## Adipor1, Adiponectin receptor protein 1 in Mus musculus

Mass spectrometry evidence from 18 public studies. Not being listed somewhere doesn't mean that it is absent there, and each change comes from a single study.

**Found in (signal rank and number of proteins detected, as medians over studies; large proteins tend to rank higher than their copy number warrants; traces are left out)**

* cultured hippocampal neurons — no. 2900 of 4400 (1 study)
* neural retina — no. 3200 of 5300 (1 study)
* cortical neurons — no. 4300 of 8600 (1 study)
* gonadal white adipocytes — no. 4100 of 7600 (1 study)
* bone marrow-derived macrophages — no. 4100 of 6100 (1 study)
* embryonic fibroblasts — no. 5600 of 9000 (1 study)
* brain endothelial cells — no. 5000 of 7200 (1 study)
* hippocampus — no. 5500 of 8400 (1 study)

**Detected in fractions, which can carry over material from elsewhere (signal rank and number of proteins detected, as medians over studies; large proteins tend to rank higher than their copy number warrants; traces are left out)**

* B16-F1R2 cells, extracellular vesicles — no. 380 of 1500 (1 study)

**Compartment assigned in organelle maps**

* plasma membrane — E14TG2a cells

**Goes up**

* splenic CD23+ B cells from mice, purified and stimulated in vitro | TLR9 ligand added vs none, in wild-type B cells stimulated with anti-IgM and anti-CD40 | 1.9× (n=4)
* splenic CD23+ B cells from mice, purified and stimulated in vitro | TLR9 ligand added vs none, in Rock1 knockout B cells stimulated with anti-IgM and anti-CD40 | 1.5× (n=4)
* membrane fraction of bone marrow cells from INR leukemic mice co-cultured with bone marrow endothelial cells | Compound 27 Elovl1 inhibitor (7 days) vs vehicle | 2.1× (n=3)
* mouse Hepa1-6 hepatoma cells | 6-AN/Cys@ZIF-8 (24 h) vs untreated | 2× (n=4)
* cultured mouse keratinocytes co-cultured with dermal fibroblasts | Foxn1 overexpression vs GFP control, both in hypoxia | 3.7×
* cultured primary mouse mast cells | IL-4 vs untreated | 1.5× (n=4)
* cultured primary mouse mast cells | IgE and IL-4 vs untreated | 1.7× (n=4)
* cultured primary mouse mast cells | IL-4 and IL-33 vs untreated | 2.3× (n=4)
* cultured primary mouse mast cells | IgE, IL-4 and IL-33 vs untreated | 2.3× (n=4)

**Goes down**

* mouse embryonic fibroblasts with wild-type eIF2α (S/S) | 200 nM halofuginone (5 h) vs untreated, in eIF2α S/S cells | 1.5× (n=2)
* medium conditioned for 24 h by gonadal white adipose tissue adipocytes from high-fat-diet-fed mice | medium from Atg7 knockout adipocytes vs medium from wild type adipocytes, both on high-fat diet | 2.9× (n=4)
* Slc33a1 knockout KPK mouse lung cancer cells | Slc33a1 knockout with empty vector vs Slc33a1 cDNA add-back | 1.7× (n=3)

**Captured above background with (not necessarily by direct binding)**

* biotinylated proteins captured from hippocampal CA1 pyramidal neurons of mice | PSD95 intrabody-TurboID vs control TurboID, AppNL-G-F mice, 6 months | 2.4× (n=4)
* biotinylated proteins captured from hippocampal CA1 of mice | PSD95-TurboID in stratum oriens vs control TurboID | quantified only in Stratum oriens (n=4)
* biotinylated proteins captured from hippocampal CA1 of mice | PSD95-TurboID in stratum radiatum vs control TurboID | quantified only in Stratum radiatum (n=4)